Mus musculus Testis-expressed protein 19.2 (Tex19.2)

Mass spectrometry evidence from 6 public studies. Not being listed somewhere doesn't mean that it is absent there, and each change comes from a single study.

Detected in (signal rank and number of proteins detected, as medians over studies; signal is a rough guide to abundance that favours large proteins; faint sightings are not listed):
full-grown oocytes  #2200 of 4200 (1 study)
oocytes  #2900 of 4700 (2 studies, 2200 to 3500)
round spermatids  #3600 of 7000 (1 study)
spermatogonia  #3700 of 7300 (1 study)
testis  #4200 of 7800 (2 studies, 3700 to 4700)
mini-oocytes  #4000 of 6000 (1 study)
spermatocytes  #4300 of 7000 (1 study)

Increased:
postnatal day 15 vs day 10, in oocytes isolated from mouse ovaries: 2.3× (n=6)
early pachytene vs zygotene spermatocytes, in sorted male germ cells from mouse testis: 1.6× (n=3)

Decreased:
4F mini-oocytes (day 21) vs in vivo fully grown oocytes, in oocyte-like cells (mini-oocytes) induced in culture from mouse embryonic stem cells vs fully grown oocytes collected from ovaries of mice: 3.9× (n=3)